## Drosophila melanogaster Dmel\CG34026 (GEO11136p1)

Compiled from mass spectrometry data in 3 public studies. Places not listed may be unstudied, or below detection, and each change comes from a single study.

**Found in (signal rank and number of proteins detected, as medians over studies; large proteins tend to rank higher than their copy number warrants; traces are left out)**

  midgut: rank 1300 of 2400 (1 study)
  prepupa: rank 4800 of 6900 (1 study)

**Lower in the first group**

  dissected guts of adult male Drosophila melanogaster | P. entomophila infection (6 h) vs uninfected | 2.8-fold (n=5)
  dissected guts of adult male Drosophila melanogaster | P. entomophila infection (16 h) vs uninfected | 7.7-fold (n=5)
  dissected guts of adult female Drosophila melanogaster | P. entomophila infection (16 h) vs uninfected | 8.1-fold (n=5)